== PPFIBP1 (Liprin-beta-1) in Homo sapiens (entries 1 to 260 of 782) ==

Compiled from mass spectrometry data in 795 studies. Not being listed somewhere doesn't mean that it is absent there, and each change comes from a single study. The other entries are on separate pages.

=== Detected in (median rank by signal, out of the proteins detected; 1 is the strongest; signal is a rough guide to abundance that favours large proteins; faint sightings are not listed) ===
- renal proximal tubular epithelial cells | rank 190 of 7500 (1 study)
- renal proximal tubular epithelial cells (Homo sapiens with BK polyomavirus) | rank 190 of 7500 (1 study)
- fibroblasts (Homo sapiens with Murine respirovirus) | rank 190 of 7300 (1 study)
- K029A cells | rank 280 of 6600 (1 study)
- HFFF-TERT fibroblasts (Homo sapiens with human cytomegalovirus) | rank 360 of 5800 (1 study)
- SW480 and SW620 cells | rank 320 of 3700 (1 study)
- NCI-H838 cells | rank 300 of 3100 (1 study)
- kidney tubular epithelial cells | rank 550 of 9200 (1 study)
- THP-1 macrophages (Homo sapiens with Vaccinia virus) | rank 500 of 7200 (1 study)
- MRC-5 cells (Homo sapiens with Simian adenovirus Y25 with Severe acute respiratory syndrome coronavirus 2) | rank 460 of 5900 (1 study)
- dermal lymphatic endothelial cells | rank 420 of 4600 (1 study)
- HFFF-TERT fibroblasts (Homo sapiens with Vaccinia virus) | rank 530 of 6900 (2 studies, 420 to 650)
- cultured breast cell line | rank 530 of 6900 (1 study)
- HFFF-TERT fibroblasts | rank 540 of 6900 (2 studies, 450 to 640)
- osteoblasts | rank 570 of 7100 (1 study)
- endothelial cells | rank 460 of 4300 (1 study)
- liver sinusoidal endothelial cells | rank 580 of 6800 (1 study)
- SW480 cells | rank 610 of 6900 (7 studies, 420 to 1400)
- hTERT RPE-1 cells | rank 630 of 7100 (3 studies, 600 to 1800)
- 1321N1 cells | rank 830 of 11000 (1 study)
- HLE-B3 cells | rank 560 of 4600 (1 study)
- SK-MEL-28 cells | rank 700 of 7000 (2 studies, 520 to 880)
- 1BR3-hTERT cells | rank 740 of 7400 (1 study)
- MEL202 R625G-DEG cells | rank 800 of 7900 (1 study)
- NIH:OVCAR-3 cells | rank 630 of 4900 (1 study)
- LM2 cells | rank 780 of 7400 (1 study)
- lentoid bodies | rank 870 of 8700 (1 study)
- valve interstitial cells | rank 820 of 7600 (1 study)
- osteosarcoma cells | rank 810 of 7100 (1 study)
- giant cell tumor of bone cells | rank 820 of 7000 (1 study)
- urothelial cells (Homo sapiens with BK polyomavirus) | rank 850 of 7500 (1 study)
- urothelial cells | rank 850 of 7500 (1 study)
- 451Lu cells | rank 620 of 4000 (1 study)
- LN-229 cells | rank 320 of 1100 (1 study)
- SNU-C5 cells (Homo sapiens with Escherichia coli) | rank 980 of 9100 (1 study)
- MD55A3 cells | rank 920 of 7700 (1 study)
- SK-N-SH cells (Homo sapiens with Severe acute respiratory syndrome coronavirus 2) | rank 720 of 4600 (1 study)
- bone marrow mesenchymal stem cells | rank 790 of 5500 (2 studies, 400 to 1200)
- WM239A cells | rank 900 of 7200 (1 study)
- luminal progenitor cells | rank 820 of 5800 (1 study)
- SNU-C5 cells | rank 960 of 8000 (1 study)
- BxPC-3 cells | rank 620 of 3400 (2 studies)
- MRC-5 cells | rank 750 of 4700 (2 studies, 470 to 1000)
- U-87 MG cells | rank 980 of 7400 (3 studies, 610 to 1600)
- ovarian clear cell carcinoma cells | rank 980 of 6100 (1 study)
- meibomian gland carcinoma cells | rank 780 of 3800 (1 study)
- TIG-3 cells | rank 1000 of 6700 (1 study)
- BJ-5ta cells | rank 1000 of 6400 (1 study)
- fibroblasts (Homo sapiens with human cytomegalovirus) | rank 1100 of 6600 (1 study)
- hepatocyte spheroids | rank 740 of 3200 (1 study)
- HCCLM3 cells | rank 1000 of 5800 (1 study)
- HFFF2 cells | rank 1100 of 6700 (1 study)
- BT-549 cells | rank 1000 of 5900 (4 studies, 700 to 1400)
- OVCAR-3 cells | rank 1200 of 7300 (3 studies, 710 to 2200)
- embryoid bodies | rank 1200 of 7200 (1 study)
- Hs 578T cells | rank 1000 of 5600 (2 studies, 710 to 1300)
- NCI-H1568 cells | rank 1200 of 7200 (1 study)
- cancer-associated fibroblasts | rank 1100 of 6700 (2 studies, 810 to 1500)
- oral squamous cell carcinoma | rank 960 of 4600 (1 study)
- pleura | rank 1100 of 5500 (1 study)
- low-grade serous ovarian carcinoma cell lines | rank 1100 of 5500 (1 study)
- HFFF-TERT fibroblasts (Homo sapiens with Human betaherpesvirus 5) | rank 1200 of 7000 (2 studies, 740 to 1700)
- HT-1080 cells | rank 1200 of 6200 (4 studies, 760 to 1600)
- ERα-CALUX cells | rank 1000 of 4700 (1 study)
- pericytes (Homo sapiens with Severe acute respiratory syndrome coronavirus 2) | rank 1200 of 6500 (1 study)
- KYSE-270 cells | rank 1400 of 8300 (1 study)
- hepatic stellate cells | rank 1200 of 6400 (1 study)
- bronchial epithelial cells (Homo sapiens with Severe acute respiratory syndrome coronavirus 2) | rank 1100 of 5400 (1 study)
- MDA-MB-231-LM2 cells | rank 1100 of 5600 (1 study)
- HFF-1 cells (Homo sapiens with Human betaherpesvirus 5) | rank 1100 of 5100 (1 study)
- pericytes (Homo sapiens with Human immunodeficiency virus 1 with Severe acute respiratory syndrome coronavirus 2) | rank 1200 of 6500 (1 study)
- mesenchymal stem cells | rank 1200 of 6300 (3 studies, 240 to 2000)
- synovial fibroblasts | rank 980 of 4100 (2 studies, 970 to 1000)
- placenta barrier model | rank 1300 of 7000 (1 study)
- femoral artery | rank 950 of 3600 (1 study)
- KURAMOCHI cells | rank 1100 of 5100 (1 study)
- dermal microvascular endothelial cells | rank 1300 of 6700 (2 studies, 280 to 2400)
- bronchial epithelial cells (Homo sapiens with Severe acute respiratory syndrome-related coronavirus) | rank 1200 of 5400 (1 study)
- fibroblasts (Homo sapiens with Human betaherpesvirus 5) | rank 1400 of 6900 (1 study)
- kidney tubulointerstitium | rank 1400 of 6800 (1 study)
- JHOC-5 cells | rank 1400 of 6900 (2 studies, 1100 to 1600)
- bronchial epithelial cells | rank 1200 of 5500 (1 study)
- fibroblasts | rank 1300 of 5700 (6 studies, 190 to 2000)
- EA.hy926 cells | rank 1500 of 7900 (2 studies, 1200 to 1700)
- A549 cells (Homo sapiens with Simian adenovirus Y25 with Severe acute respiratory syndrome coronavirus 2) | rank 1300 of 6400 (1 study)
- LS1034 cells | rank 1500 of 7900 (1 study)
- A375 cells | rank 1300 of 6000 (13 studies, middle half 810 to 1500)
- KBM-7 cells | rank 1500 of 7500 (1 study)
- iPSC-derived cardiomyocytes | rank 1300 of 6100 (6 studies, 1100 to 3200)
- RERF-LC-KJ cells | rank 980 of 3300 (1 study)
- DKFZ-BT40 cells | rank 1300 of 5600 (1 study)
- GAMG cells | rank 1400 of 7000 (2 studies, 1400 to 1500)
- lung microvascular endothelial cells | rank 1200 of 4600 (1 study)
- SUM159PT cells | rank 1300 of 5600 (5 studies, 800 to 3100)
- LS180 cells | rank 1900 of 11000 (1 study)
- Tig120 fibroblasts | rank 1100 of 3500 (1 study)
- cartilage chondrocytes | rank 1000 of 3100 (1 study)
- AsPC-1 cells | rank 1300 of 5300 (2 studies, 990 to 1600)
- QH cells | rank 1100 of 3500 (1 study)
- CHP-212 cells | rank 800 of 1900 (1 study)
- SW1990 cells | rank 1500 of 7000 (1 study)
- HFF-1 cells (Homo sapiens with Monkeypox virus) | rank 1000 of 3000 (1 study)
- mesangial cells | rank 1500 of 6800 (1 study)
- bone marrow mesenchymal stromal cells | rank 1300 of 4800 (2 studies, 1100 to 1500)
- left ventricle myocardium | rank 990 of 2800 (1 study)
- AC16 cells (Homo sapiens with Severe acute respiratory syndrome coronavirus 2) | rank 1200 of 4400 (1 study)
- iPSC-derived myoblasts | rank 1400 of 5700 (1 study)
- tumor | rank 1500 of 6200 (1 study)
- pericytes | rank 1500 of 6500 (1 study)
- cancer cell lines | rank 1600 of 6900 (2 studies, 510 to 2700)
- colorectal cancer organoids | rank 1500 of 6200 (3 studies, 250 to 3400)
- A-498 cells | rank 1400 of 5300 (2 studies, 1200 to 1600)
- SCaBER cells | rank 1400 of 5400 (1 study)
- OKF6/TERT1 cells | rank 1200 of 4100 (1 study)
- dermal fibroblasts | rank 1400 of 5300 (10 studies, middle half 1400 to 1600)
- LPS141 cells | rank 1600 of 6600 (1 study)
- A375R cells | rank 1500 of 5600 (1 study)
- liver endothelial cells | rank 1900 of 8400 (1 study)
- MelJuSo cells | rank 1400 of 5000 (2 studies, 1400 to 1500)
- DKFZ-BT66 cells | rank 1500 of 5700 (1 study)
- ovarian tumor | rank 1800 of 7300 (3 studies, 1700 to 3100)
- iPSC-derived cardiac cells | rank 1700 of 6800 (1 study)
- GSC456 glioblastoma stem cells | rank 1700 of 7000 (1 study)
- NT2 cells | rank 1600 of 6100 (2 studies, 1100 to 2100)
- myoblasts (Homo sapiens with Zika virus) | rank 1200 of 3300 (1 study)
- aortic smooth muscle cells | rank 1500 of 5300 (1 study)
- HFF-1 cells | rank 1400 of 4700 (4 studies, 880 to 2000)
- cultured cancer cells | rank 1900 of 8300 (1 study)
- pancreatic tumor | rank 1900 of 8200 (2 studies, 1400 to 2300)
- synovial membrane | rank 1700 of 7000 (1 study)
- skin fibroblasts | rank 1300 of 3900 (8 studies, middle half 1100 to 1500)
- podocytes | rank 1100 of 2700 (2 studies, 790 to 1400)
- HaCaT cells | rank 1600 of 5800 (5 studies, 1300 to 2500)
- NLF cells | rank 1300 of 3600 (1 study)
- NALM-6 cells | rank 1900 of 8100 (1 study)
- myoblasts | rank 1100 of 2700 (2 studies, 940 to 1300)
- HaCaT cells (Homo sapiens with Human alphaherpesvirus 1) | rank 1600 of 5800 (1 study)
- NCH82 cells | rank 1100 of 2600 (1 study)
- HMC3 cells | rank 1900 of 8100 (2 studies, 1100 to 2800)
- cholangiocytes | rank 1900 of 7500 (1 study)
- brain microvascular endothelial cells | rank 1500 of 4900 (5 studies, 1200 to 1800)
- RKO cells | rank 1800 of 6500 (6 studies, 450 to 2100)
- BT-20 cells | rank 2000 of 8100 (1 study)
- SaOS-2 cells | rank 1900 of 7000 (1 study)
- metastatic pancreatic ductal adenocarcinoma tumor | rank 1900 of 7000 (1 study)
- organotypic epidermis | rank 1800 of 6700 (1 study)
- glioma stem cells | rank 1900 of 7000 (3 studies, 1900 to 4400)
- KGN cells | rank 1400 of 4100 (3 studies, 1300 to 2300)
- fibroblastic foci | rank 1200 of 2700 (1 study)
- HFFF2 cells (Homo sapiens with Human betaherpesvirus 5) | rank 1900 of 6800 (1 study)
- SKOV3-IP1 cells | rank 1800 of 6300 (1 study)
- hTERT-BJ-5ta fibroblasts | rank 1100 of 2300 (1 study)
- THP-1 macrophages | rank 1600 of 4900 (5 studies, 430 to 3600)
- ECRF24 cells | rank 1300 of 3300 (1 study)
- mitral valve | rank 1300 of 3000 (1 study)
- U2OS cells | rank 1700 of 5400 (17 studies, middle half 1400 to 2400)
- hESC-derived organoids | rank 2000 of 7200 (1 study)
- SW620 cells | rank 1900 of 6700 (4 studies, 860 to 2400)
- astrocytes | rank 1600 of 4800 (2 studies, 1200 to 2000)
- NB1 cells | rank 2100 of 8300 (2 studies, 1200 to 3000)
- lung endothelial cells | rank 2100 of 8500 (1 study)
- HCT116 cells | rank 1700 of 5600 (30 studies, middle half 1100 to 2100)
- kidney endothelial cells | rank 2200 of 8500 (1 study)
- bone marrow mesenchymal progenitor cells | rank 1400 of 3500 (1 study)
- SU.86.86 cells | rank 2100 of 7900 (1 study)
- hCMEC/D3 cells | rank 1700 of 5500 (2 studies, 930 to 2500)
- A549-hACE2 cells (Homo sapiens with Severe acute respiratory syndrome coronavirus 2) | rank 1900 of 6700 (1 study)
- SCC13 cells | rank 1600 of 4400 (1 study)
- Ewing sarcoma cells | rank 2000 of 7300 (1 study)
- foreskin fibroblasts | rank 1300 of 3000 (3 studies, 670 to 2000)
- iPSC-derived endothelial cells | rank 1900 of 6700 (1 study)
- mural thrombus | rank 990 of 1700 (1 study)
- A549-hACE2 cells | rank 2000 of 6700 (1 study)
- head and neck squamous cell carcinoma tumor | rank 2300 of 9200 (1 study)
- coronary artery smooth muscle cells | rank 1400 of 3400 (1 study)
- cardiac organoids | rank 1700 of 5100 (2 studies, 640 to 2800)
- articular chondrocytes | rank 2000 of 7200 (1 study)
- bladder cancer cell lines | rank 1700 of 4900 (1 study)
- BT40 cells | rank 1700 of 4600 (1 study)
- coronary artery endothelial cells | rank 1700 of 4800 (2 studies, 1600 to 1800)
- UMRC-2 cells | rank 1200 of 2400 (1 study)
- placental villi (Homo sapiens with Zika virus) | rank 1400 of 3200 (1 study)
- DAOY cells | rank 1900 of 5900 (2 studies, 1500 to 2300)
- HUVEC | rank 1900 of 6300 (6 studies, 780 to 2700)
- intestine | rank 1300 of 2600 (1 study)
- melanoma | rank 2100 of 7400 (2 studies, 1700 to 2500)
- HCA2 fibroblasts | rank 1100 of 2000 (1 study)
- heart left ventricle | rank 1600 of 4300 (4 studies, 1000 to 1900)
- BeWo b30 cells | rank 1500 of 3400 (1 study)
- trophoblast stem cells | rank 1800 of 5200 (2 studies, 830 to 2800)
- ARPE-19 cells | rank 2000 of 6600 (2 studies, 1200 to 2900)
- midbrain organoids | rank 2000 of 6300 (1 study)
- EBC-1 cells | rank 1800 of 5000 (2 studies, 1100 to 2500)
- EGI-1 cells | rank 1900 of 5800 (1 study)
- liver spheroids | rank 2000 of 5900 (1 study)
- endothelial colony forming cells | rank 2300 of 8300 (1 study)
- ACHN cells | rank 1500 of 3400 (1 study)
- N/TERT-1 keratinocytes | rank 2100 of 6900 (1 study)
- esophagus | rank 2000 of 5800 (3 studies, 1700 to 3200)
- WPMY-1 cells | rank 1400 of 3100 (1 study)
- BJ fibroblasts | rank 1300 of 2500 (1 study)
- NT2-D1 cells | rank 1800 of 4800 (1 study)
- brain endothelial cells | rank 2400 of 8500 (1 study)
- IGROV1 cells | rank 1900 of 5200 (1 study)
- RPE1 cells | rank 1600 of 3800 (4 studies, 890 to 2100)
- internal thoracic artery endothelial cells | rank 1400 of 3000 (1 study)
- MDA-MB-231 cells | rank 2000 of 5700 (22 studies, middle half 1600 to 2600)
- cardiac endothelial cells | rank 2400 of 8400 (1 study)
- PSN1 cells | rank 2500 of 8900 (1 study)
- glioblastoma cells | rank 2100 of 6400 (5 studies, 990 to 2900)
- OVSAHO cells | rank 1900 of 5000 (1 study)
- meningioma | rank 1100 of 1600 (2 studies, 660 to 1500)
- AC16 cells | rank 2100 of 6500 (2 studies, 2000 to 2200)
- A431/CCKBR cells | rank 1600 of 3500 (1 study)
- MFM223 and MDA-MB-231 cells | rank 2200 of 6900 (1 study)
- RPTEC/TERT1 cells | rank 1700 of 4000 (1 study)
- pancreatic neuroendocrine neoplasm | rank 2200 of 7000 (1 study)
- U251 cells | rank 2000 of 5400 (3 studies, 1500 to 3300)
- iPSC-derived retinal pigment epithelium | rank 2300 of 7600 (1 study)
- adipose-derived stem cells | rank 1500 of 3100 (1 study)
- HCT-15 cells | rank 2100 of 5900 (2 studies, 1500 to 2600)
- astrocytes (Homo sapiens with Severe acute respiratory syndrome coronavirus 2) | rank 2000 of 5600 (1 study)
- Caki-1 cells | rank 1600 of 3400 (1 study)
- Hep3B2.1-7 cells | rank 2200 of 6600 (1 study)
- trophectoderm stem cells | rank 1500 of 3000 (1 study)
- umbilical vein endothelial cells | rank 2000 of 5400 (5 studies, 1200 to 2300)
- T47D cells | rank 2000 of 5600 (3 studies, 1400 to 2300)
- SK-MEL-2 cells | rank 2200 of 6600 (1 study)
- infrarenal aorta | rank 1300 of 2300 (1 study)
- A549 cells | rank 2200 of 6500 (23 studies, middle half 1500 to 3100)
- RD cells | rank 2400 of 7700 (2 studies, 1900 to 2900)
- WM-266-4 cells | rank 1400 of 2500 (1 study)
- cultured adipocytes | rank 2100 of 6000 (1 study)
- aortic endothelial cells | rank 2200 of 6100 (2 studies, 1800 to 2600)
- astrocytes (Homo sapiens with Human immunodeficiency virus 1 with Severe acute respiratory syndrome coronavirus 2) | rank 2100 of 5600 (1 study)
- SQ20B cells | rank 1600 of 3200 (1 study)
- ovarian carcinoma | rank 1800 of 4400 (1 study)
- PC-3 cells | rank 2300 of 6600 (6 studies, 1700 to 4200)
- N/TERT keratinocytes | rank 1900 of 4700 (1 study)
- cardiac fibroblasts | rank 1600 of 3200 (2 studies, 1200 to 2000)
- placental villi | rank 1600 of 3200 (1 study)
- spleen | rank 1600 of 3200 (1 study)
- Caco-2 cells | rank 2000 of 5200 (5 studies, 1200 to 3100)
- NCI-H1650 cells | rank 1600 of 3300 (1 study)
- Huh7 cells (Homo sapiens with MERS coronavirus) | rank 2400 of 6900 (1 study)
- RS4;11 cells | rank 2200 of 5800 (1 study)
- RCC4 cells | rank 2300 of 6300 (1 study)
- Huh7 cells (Homo sapiens with SARS coronavirus) | rank 2300 of 6500 (1 study)
- DLD-1 cells | rank 1900 of 4200 (8 studies, middle half 1600 to 2000)
- LX-2 cells | rank 2500 of 7300 (2 studies, 2200 to 2700)
- myotubes | rank 1700 of 3500 (2 studies, 1300 to 2100)
- lung | rank 2200 of 5800 (3 studies, 1600 to 3000)
- keratinocytes | rank 1900 of 4100 (6 studies, 1700 to 2400)
- Caki-2 cells | rank 1700 of 3300 (1 study)
- left ventricle | rank 2100 of 5000 (5 studies, 1100 to 2400)
- proximal tubular epithelial cells | rank 2300 of 6400 (1 study)
- iPSC-derived midbrain progenitor cells | rank 2400 of 6700 (1 study)
- iPSC-derived astrocytes | rank 2400 of 6800 (4 studies, 2200 to 3500)
- diffuse intrinsic pontine glioma cells | rank 1800 of 3800 (1 study)
- SK-OV-3 cells | rank 1900 of 4400 (4 studies, 1100 to 2800)